== DNA-directed RNA polymerases I, II, and III subunit RPABC5 (POLR2L) in Gallus gallus ==

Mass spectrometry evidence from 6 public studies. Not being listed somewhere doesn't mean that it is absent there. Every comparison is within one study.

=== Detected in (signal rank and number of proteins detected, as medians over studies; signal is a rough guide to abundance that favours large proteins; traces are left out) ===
* chondrogenic micromass culture	#2100 of 5900 (1 study)
* brain	#2300 of 6300 (1 study)
* DT40 cells	#2100 of 5100 (2 studies, 1800 to 2500)
* midbrain	#2600 of 5800 (1 study)
* liver	#3500 of 5300 (1 study)